ADH4 Alcohol dehydrogenase 4 in Saccharomyces cerevisiae [P10127]

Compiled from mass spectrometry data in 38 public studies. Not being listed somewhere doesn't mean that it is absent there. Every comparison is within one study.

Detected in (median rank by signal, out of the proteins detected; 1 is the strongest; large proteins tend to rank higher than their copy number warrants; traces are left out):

cultured cells  #1100 of 3600 (29 studies, middle half 280 to 1800)
meiotic cells  #1600 of 2600 (1 study)

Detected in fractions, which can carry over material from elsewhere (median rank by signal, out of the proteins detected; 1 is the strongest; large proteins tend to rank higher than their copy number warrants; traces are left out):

cultured cells, mitochondria  #520 of 2700 (2 studies, 180 to 850)

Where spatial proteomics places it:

mitochondrion  yeast cells

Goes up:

wild-type Saccharomyces cerevisiae cells grown in SCD medium; tunicamycin (4 h) vs untreated: 7.6-fold (n=4)
wild-type Saccharomyces cerevisiae cells grown in SCD medium; tunicamycin (2 h) vs untreated: 1.8-fold (n=4)
wild-type Saccharomyces cerevisiae cells grown in SCD medium; tunicamycin (4 h) vs untreated, in rpn4 deletion cells: 2.9-fold (n=4)
Saccharomyces cerevisiae cells; Hsf1 depletion with Msn2/Msn4 deletion vs wild type, at 37 °C for 60 min: 2.4-fold (n=2)
Saccharomyces cerevisiae W303-derived yeast cells; pho81 deletion vs wild type, both under phosphate starvation: 1.6-fold (n=3)
Saccharomyces cerevisiae W303-derived yeast cells; atg13 pho81 double deletion vs wild type, both under phosphate starvation: 1.6-fold (n=3)
Saccharomyces cerevisiae W303-derived yeast cells; atg13 pho81 double deletion vs wild type, both under nitrogen starvation: 1.6-fold (n=3)
clarified lysate of Saccharomyces cerevisiae BY4742 cells from log-phase culture; desiccated and rehydrated soluble fraction vs total lysate: 1.6-fold (n=3)
whole-cell homogenate of Saccharomyces cerevisiae (strain SSY122) cells grown in SCD medium; 8 mM DTT (2 h) vs untreated: 25-fold (n=3)
whole-cell homogenate of Saccharomyces cerevisiae (strain SSY122) cells grown in SCD medium; 2 ug/ml tunicamycin (3 h) vs untreated: 45-fold (n=3)
Saccharomyces cerevisiae cells; ethanol vs glucose as carbon source, wild type: 32-fold (n=4)

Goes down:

Saccharomyces cerevisiae cells grown on synthetic minimal glucose medium for 24 h; PMR1 deletion vs wild type: 2.1-fold (n=3)
whole cells of Saccharomyces cerevisiae strain BY4741; oleate vs glucose as carbon source: 70-fold (n=4)
mitochondria isolated from Saccharomyces cerevisiae YPH499 cells; 37 °C vs 23 °C in wild type: 1.9-fold (n=4)

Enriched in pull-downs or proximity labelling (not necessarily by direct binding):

anti-GFP pull-downs from Saccharomyces cerevisiae rho0 cells lacking mitochondrial DNA grown in galactose medium; Hsp78-GFP pull-down vs control pull-down, both in rho0 cells: 2-fold (n=4)